## Thiosulfate sulfurtransferase/rhodanese-like domain-containing protein 2 (Tstd2) in Mus musculus [Q3U269]

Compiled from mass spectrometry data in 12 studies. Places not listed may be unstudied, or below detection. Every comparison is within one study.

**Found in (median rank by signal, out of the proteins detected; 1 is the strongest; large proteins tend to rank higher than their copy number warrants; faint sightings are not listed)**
- Hepa 1-6 cells — no. 3700 of 7800 (1 study)
- Th2 cells — no. 3800 of 7200 (1 study)
- CD8+ T cells — no. 4100 of 6900 (2 studies, 3500 to 4800)
- T cells — no. 4400 of 7400 (1 study)
- blood progenitor cells — no. 4900 of 8300 (1 study)
- anterior presomitic mesoderm — no. 4900 of 7500 (1 study)
- somites — no. 4900 of 7500 (1 study)

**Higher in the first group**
- activated vs naive, in primary B cells from mouse lymph nodes: quantified only in Activated control (n=3)
- TLR9 ligand added vs none, in wild-type B cells stimulated with anti-IgM and anti-CD40, in splenic CD23+ B cells from mice, purified and stimulated in vitro: 1.3-fold (n=4)
- anti-CD40 + IL-4 (40 h) vs naive, in B cells purified from lymph nodes of adult C57BL/6 mice: quantified only in CD40 + IL-4 (n=3)
- anti-IgM + anti-CD40 (40 h) vs naive, in B cells purified from lymph nodes of adult C57BL/6 mice: quantified only in IgM + CD40 (n=3)
- anti-IgM + anti-CD40 + IL-4 (40 h) vs naive, in B cells purified from lymph nodes of adult C57BL/6 mice: quantified only in IgM + CD40 + IL-4 (n=3)
- anti-IgM + IL-4 (40 h) vs naive, in B cells purified from lymph nodes of adult C57BL/6 mice: quantified only in IgM + IL-4 (n=3)
- CD3/CD28 stimulation for 48 h vs not stimulated, Foxk1 knockout, in CD8+ T cells from wild-type mice: 2.7-fold (n=4)
- DSS colitis day 10 vs healthy, in decellularized extracellular matrix of colon from mice: 2.3-fold (n=5)
- DSS colitis day 80 vs healthy, in decellularized extracellular matrix of colon from mice: 2-fold (n=5)

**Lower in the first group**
- Myc knockout vs control, in splenic follicular B cells from mice, sorted and activated in culture with anti-IgM and IL-4 for 24 h: 2.4-fold (n=3)
- Ndufs4 knockout vs non-targeting control, in allograft tumors of mouse melanoma cells grown in C57BL/6 mice: 1.4-fold (n=4)
- IRE1 knockout vs wild type, in murine T cells: 1.6-fold (n=3)